## RTKN, Rhotekin in Sus scrofa

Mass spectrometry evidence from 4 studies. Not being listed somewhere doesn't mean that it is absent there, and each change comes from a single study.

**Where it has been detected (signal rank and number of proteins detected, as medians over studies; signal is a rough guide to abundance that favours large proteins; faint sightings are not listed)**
* pancreas [rank 3000 of 6000 (1 study)]
* liver [rank 3300 of 5600 (1 study)]
* pancreatic ductal organoids [rank 4100 of 8300 (1 study)]
* lung [rank 4000 of 6100 (1 study)]